## LOC100280801 40S ribosomal protein S25, Zea mays

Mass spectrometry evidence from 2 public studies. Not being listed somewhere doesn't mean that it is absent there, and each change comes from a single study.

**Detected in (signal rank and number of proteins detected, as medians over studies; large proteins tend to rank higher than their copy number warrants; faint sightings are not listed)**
* leaf — rank 440 of 1500 (1 study)
* root — rank 390 of 1100 (2 studies, 350 to 430)

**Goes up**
* PEG osmotic stress vs control in tolerant line — leaves of popcorn maize seedlings of the osmotic-tolerant inbred line 1824-2 — 1.7x (n=3)
* PEG osmotic stress vs control in sensitive line — leaves of popcorn maize seedlings of the osmotic-sensitive inbred line 1877-3 — 7x (n=3)